## SLC37A2 Glucose-6-phosphate exchanger SLC37A2, Homo sapiens

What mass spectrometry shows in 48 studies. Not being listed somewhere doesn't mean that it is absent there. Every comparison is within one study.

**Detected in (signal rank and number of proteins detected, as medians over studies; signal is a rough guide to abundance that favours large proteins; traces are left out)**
microglia; no. 580 of 7200 (1 study)
iPSC-derived macrophages; no. 540 of 4500 (4 studies, 120 to 1500)
organotypic epidermis; no. 1400 of 6700 (1 study)
PSN1 cells; no. 1800 of 8900 (1 study)
THP-1 macrophages; no. 1600 of 5500 (3 studies, 840 to 2200)
skin organoid epidermis; no. 2000 of 7100 (1 study)
MDA-MB-231 cells; no. 2200 of 6400 (7 studies, 760 to 3500)
monocyte-derived macrophages; no. 2100 of 5800 (5 studies, 510 to 2700)
Capan-2 cells; no. 1400 of 2200 (1 study)
THP-1 cells (Homo sapiens with Mycobacterium marinum); no. 1700 of 3100 (1 study)
3D bone model; no. 2300 of 3300 (1 study)
N/TERT-1 keratinocytes; no. 3500 of 6900 (1 study)
A431 cells; no. 3900 of 8000 (2 studies, 3100 to 4700)
SU.86.86 cells; no. 4200 of 7900 (1 study)
pleura; no. 3700 of 5500 (1 study)

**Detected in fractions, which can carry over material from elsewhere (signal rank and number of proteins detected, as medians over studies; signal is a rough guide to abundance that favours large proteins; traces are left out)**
saliva, extracellular vesicles; no. 190 of 660 (1 study)
amniotic fluid, extracellular vesicles; no. 780 of 4100 (2 studies, 530 to 1000)

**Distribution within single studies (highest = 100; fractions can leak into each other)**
pancreas cancer cell lines 100, pleura cancer cell lines 59, haematopoietic and lymphoid cancer cell lines 46, central nervous system cancer cell lines 38, down to soft tissue cancer cell lines 12
SK-MEL-3 cells 100, RPMI-7951 cells 36, SH-4 cells 9, A375 cells 3, down to SK-MEL-1 cells 2
MDA-MB-231 cells 100, MCF10A cells 2, BT-549 cells 1
fractions of MDA-MB-231 cells: motile vesicles 100, small extracellular vesicles 98, blebbisomes 55, large extracellular vesicles 40

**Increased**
riboflavin-deficient vs 1 µM riboflavin medium, 144 h, in human A375 melanoma cells: 1.5-fold (n=5)
TGS1 knockdown vs control shRNA, in human acute myeloid leukaemia cells: 1.7-fold (n=3)
replicative senescence vs proliferative cells, in human IMR90 lung fibroblasts: 1.8-fold (n=4)
erdafitinib-resistant vs parental, in human JMSU1 bladder cancer cells: quantified only in resistant (n=3)
palbociclib (7 days) vs DMSO, in serum-containing medium, in human MDA-MB-231 breast cancer cells: 6.3-fold (n=2)
palbociclib (7 days) vs DMSO, serum-free medium for the last 24 h, in human MDA-MB-231 breast cancer cells: 4.3-fold (n=3)
MDA-MB-231 triple-negative breast cancer cells vs non-tumorigenic MCF-10A cells, in human MDA-MB-231 breast cancer cells vs human MCF-10A breast epithelial cells: 48-fold (n=9)
100 nM crenolanib vs DMSO control, in human MOLM-14 acute myeloid leukemia cells: 1.6-fold (n=3)
crenolanib plus HPI-1 combination vs DMSO control, in human MOLM-14 acute myeloid leukemia cells: 1.6-fold (n=3)
PMA-differentiated M0 macrophages vs undifferentiated THP-1 monocytes, in PMA-differentiated human THP-1 macrophages vs human THP-1 cells: quantified only in M0 (n=3)
chloroquine vs untreated, in small extracellular vesicles from human triple-negative breast cancer cells: 1.8-fold (n=3)

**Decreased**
gefitinib (48 h) vs untreated, both with control siRNA, in human A431 epidermoid carcinoma cells: 1.5-fold (n=3)
gefitinib (48 h) vs untreated, both with BCL6 siRNA, in human A431 epidermoid carcinoma cells: 1.4-fold (n=3)
Inflachromene (5 days) vs untreated, in proliferative early-passage human IMR90 lung fibroblasts: 2.6-fold (n=3)
Melbourne Medium vs conventional DMEM, both in 2D culture, in human MDA-MB-231 breast cancer cells: 1.6-fold (n=4)
M1 polarization (LPS + IFN-gamma) vs M2 polarization (IL-4 + IL-13), in in vitro polarized macrophages derived from blood monocytes of healthy donors: 4.5-fold (n=3)
JNJ-64619178 plus indisulam (96 h) vs DMSO, in human PSN1 pancreatic cancer cells: 1.5-fold (n=8)
M1-like polarization (IFN-gamma + LPS) vs M0 macrophages, in PMA-differentiated human THP-1 macrophages: 1.7-fold (n=3)

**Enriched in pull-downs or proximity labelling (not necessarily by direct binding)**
wild-type envelope pull-down vs control pull-down, in anti-FLAG pull-downs from human HaCaT keratinocytes expressing FLAG-tagged dengue virus envelope protein: quantified only in HaCaT WT E (n=3)
E273T envelope pull-down vs control pull-down, in anti-FLAG pull-downs from human HaCaT keratinocytes expressing FLAG-tagged dengue virus envelope protein: quantified only in HaCaT E273T (n=3)

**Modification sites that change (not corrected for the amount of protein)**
K274 ubiquitination (GlyGly-lysine) (Q8TED4): TRAF7 knockdown vs GFP shRNA control, in human meningeal cells derived from primary cells, cultured in vitro: 2.9-fold lower (n=3)